## Ankrd11 Ankyrin repeat domain-containing protein 11 in Rattus norvegicus

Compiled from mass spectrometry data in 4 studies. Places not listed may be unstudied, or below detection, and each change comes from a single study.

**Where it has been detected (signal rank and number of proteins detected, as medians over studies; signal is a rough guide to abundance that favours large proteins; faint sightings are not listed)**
primitive heart tube: rank 4000 of 7100 (1 study)
heart primordium: rank 4500 of 7200 (1 study)
INS-1E cells: rank 6200 of 10000 (1 study)

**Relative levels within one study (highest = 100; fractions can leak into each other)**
fractions of INS-1E cells: nucleus 100, membranes 57, whole 27

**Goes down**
thapsigargin 200 nM (16 h) vs untreated — rat INS-1E insulinoma cells — 1.5x (n=2)
thapsigargin 200 nM (24 h) vs untreated — rat INS-1E insulinoma cells — 1.8x (n=2)

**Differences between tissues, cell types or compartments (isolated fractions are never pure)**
membrane fraction vs total lysate — Rattus norvegicus INS-1E cells — 1.7x higher (n=3)
nucleus vs total lysate — Rattus norvegicus INS-1E cells — 3.5x higher (n=3)

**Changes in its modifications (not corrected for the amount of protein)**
S1106 phosphorylation (D3ZSU6): hyperosmotic stress vs untreated — differentiated rat L6 myotubes — 2x higher (n=3)
S795 phosphorylation (D3ZSU6): hyperosmotic stress vs untreated — differentiated rat L6 myotubes — 3x higher (n=3)